Lipid composition of 4-week-old wild-type mouse ear skin [1-236 of 473]

Whole ears from 4-week-old wild-type mice were profiled by untargeted reversed-phase LC-MS/MS lipidomics in negative ion mode. They serve as age-matched controls for Spade mice, whose constitutively active Jak1 drives Th2-type dermatitis. In the ceramide names, the first number is the sphingoid base and the second is the N-linked fatty acid. A base written 18:0;O2 is dihydrosphingosine.

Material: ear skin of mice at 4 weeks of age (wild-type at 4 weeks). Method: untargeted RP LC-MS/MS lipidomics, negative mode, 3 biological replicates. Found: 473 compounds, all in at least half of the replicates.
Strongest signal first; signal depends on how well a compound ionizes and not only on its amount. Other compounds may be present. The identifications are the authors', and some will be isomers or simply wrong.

• Cer 17:1;O2/26:0
• Cer 18:1;O2/26:0
• Cer 18:0;O2/26:0
• Cer 16:1;O2/26:0
• FA 24:0
• FA 26:0
• Cer 17:0;O2/26:0
• Cer 17:1;O2/26:0;O
• Cer 16:0;O2/26:0
• PI 18:0_20:4
• PC 16:0_18:1
• PC 16:0_18:2
• Cer 17:1;O2/24:0
• Cer 18:1;O2/26:0;O
• FAHFA 18:2/34:1
• Cer 16:1;O2/26:0;O
• PC 16:0_16:0
• PC 18:1_18:2
• SM 18:1;O2/16:0
• FA 25:0
• PE P-16:0/20:4
• PE 18:0_20:4
• PC 16:0_16:1
• FAHFA 18:2/32:0
• PC 18:0_18:2
• CerEOS 68:3
• PC 16:0_22:6
• PE P-16:0/18:1
• PE 18:1_18:1
• CerEOS 67:3
• CerEOS 70:4
• PE 18:1_18:2
• PC 18:0_18:1
• PC 24:0_18:1
• Cer 17:1;O2/28:0
• PS 18:0_18:2
• Cer 18:0;O2/26:0;O
• PE P-18:0/20:4
• PE P-16:0/22:5
• Cer 17:0;O2/26:0;O
• PC 24:0_18:2
• SM 18:1;O2/24:0
• PC 18:1_18:1
• Cer 17:0;O2/24:0
• PC 16:0_20:4
• PC 16:1_16:1
• HexCer 18:1;O2/24:0
• PE 18:1_22:6
• PE 18:0_18:2
• PE 18:0_22:6
• PE P-18:0/18:2
• CerEOS 69:4
• FAHFA 18:2/36:1
• Cer 19:0;O2/23:0;O
• Cer 17:0;O2/28:0
• Cer 16:1;O2/24:0
• Cer 18:1;O2/28:0
• PC 18:2_18:2
• Cer 17:1;O2/16:0;O
• PE 18:0_18:1
• Cer 18:1;O2/16:0;O
• PI 16:0_18:2
• CerEOS 69:3
• PE 16:0_18:1
• PI 18:1_18:1
• LPC 16:0
• PC 18:0_20:4
• PE 18:1_20:4
• FA 23:0
• PS 18:0_18:1
• Cer 18:1;O2/24:1
• CerEOS 71:4
• CerEOS 72:4
• PS 18:0_20:4
• SM 18:1;O2/24:2
• PE P-18:0/22:6
• PE 16:0_22:6
• PE P-18:0/18:1
• FAHFA 18:2/32:1
• PC 22:0_18:1
• LPC 24:0
• PC 18:0_22:6
• FAHFA 18:2/34:0
• CerEOS 70:3
• Cer 18:0;O2/22:0
• HexCer 17:1;O2/26:0
• PC 14:0_16:0
• LPC 18:0
• PI 18:1_20:4
• SM 14:1;O2/22:0
• PC 18:1_20:4
• FA 28:0
• PI 16:0_20:4
• Cer 20:0;O2/18:0
• PE 16:0_18:2
• SM 18:1;O2/22:0
• PS 18:0_22:5
• Cer 18:0;O2/18:0
• PE 16:1_18:1
• Cer 16:1;O2/25:0;O
• Cer 18:1;O2/24:0;O
• FAHFA 18:2/34:2
• PE P-16:0/16:1
• PE 16:1_16:1
• FAHFA 18:2/30:0
• Cer 18:1;O2/16:0
• PE P-16:0/22:4
• PE P-16:0/18:2
• PI 18:0_18:1
• CerEOS 66:3
• Cer 17:1;O2/28:0;O
• Cer 18:0;O2/28:0
• Cer 17:1;O2/24:0;O
• HexCer 18:1;O2/26:0
• PI 18:0_16:1
• PS 18:0_22:6
• PE 16:0_20:4
• PS 18:0_20:3
• PE 24:0_20:4
• PC 16:0_18:0
• PC 16:0_17:1
• PC 14:0_16:1
• FA 22:0
• HexCer 18:1;O2/24:1
• PC 20:1_18:2
• PC 16:1_18:2
• PE 18:2_18:2
• Cer 16:1;O2/16:0;O
• FA 27:0
• PG 16:0_18:1
• FAHFA 18:2/36:2
• PC 17:0_18:1
• PS 22:0_18:1
• SM 14:0;O2/19:1
• SM 20:0;O2/18:1
• PC 23:0_18:1
• Cer 18:2;O2/26:0
• Cer 17:0;O3/24:0
• FA 30:0
• PI 16:0_16:1
• Cer 18:0;O2/16:0;O
• Cer 18:1;O2/30:0
• PE 18:1_20:1
• HexCer 18:1;O2/22:0
• Cer 18:1;O2/32:0;O
• SM 20:0;O2/21:1
• PC 18:2_20:4
• PC 18:2_20:2
• PC P-18:0/16:0
• PS 24:0_18:1
• PI 18:0_22:6
• FAHFA 18:2/31:0
• Cer 18:1;O2/28:0;O
• FAHFA 18:2/33:1
• PC 15:0_18:2
• PS 18:0_22:4
• PE 18:0_22:4
• PC 22:0_18:2
• FA 36:1
• PC 18:1_22:6
• PC 17:1_18:1
• CerEOS 65:3
• FA 20:1
• FA 34:1
• Cer 18:1;O2/27:0;O
• PC 18:0_20:3
• PI 18:1_18:2
• Cer 17:0;O2/16:0;O
• Cer 17:1;O2/30:0
• FAHFA 18:2/35:1
• PI 18:0_22:5
• FA 32:0
• Cer 18:1;O2/34:1;O
• PC P-16:0/20:4
• PS 24:0_18:2
• PC 20:0_18:1
• PE 16:1_18:2
• FA 22:6
• PC 20:0_18:2
• PE 16:0_16:1
• Cer 18:1;O2/18:0
• FAHFA 18:2/26:0
• SM 14:2;O2/20:0
• FA 24:1
• PS 18:1_18:2
• PC 26:0_18:1
• PC 15:0_16:0
• Cer 17:0;O2/30:0
• PS 16:0_18:2
• Cer 17:1;O2/34:0;O
• SM 16:1;O2/16:0
• PI 18:0_20:3
• SM 14:1;O2/29:0
• CerEOS 72:5
• FA 38:1
• PC 25:0_18:2
• PS 16:0_18:1
• PG 16:0_20:2
• FA 32:1
• FAHFA 18:2/33:0
• SM 14:1;O2/30:0
• PE 24:0_18:1
• Cer 16:1;O2/24:0;O
• LPC 22:0
• PC 25:0_18:1
• PE 17:1_18:1
• HexCer 18:1;O2/23:0
• PC 17:1_18:2
• PC 16:0_20:5
• PI 16:0_22:6
• SM 21:2;O2/20:0
• Cer 18:1;O2/24:2
• CerEOS 73:4
• PE P-16:0/20:5
• PI 16:1_16:1
• FA 26:1
• CerEOS 71:5
• Cer 18:0;O3/26:0;O
• Cer 18:1;O2/34:0;O
• PC 20:2_20:4
• Cer 18:1;O2/36:1;O
• PI 17:0_18:2
• CerEOS 68:4
• FAHFA 18:2/38:1
• PC 18:0_22:5
• PE 17:0_18:1
• Cer 17:1;O2/32:0;O
• PE P-18:0/18:0
• LPE 18:0
• HexCer 18:1;O2/16:0
• PE P-17:0/20:4
• CerEOS 70:5
• Cer 18:1;O2/20:0
• CerEOS 74:4
• PE P-18:0/22:4
• PI 17:0_20:4

Ceramides carrying C26:0 fatty acids lead the list. They are built on sphingosine-type bases (18:1;O2, 17:1;O2, 16:1;O2) and on dihydro bases (18:0;O2, 17:0;O2). Free C24:0 and C26:0 fatty acids are also abundant. Together these very-long-chain species reflect the stratum corneum barrier.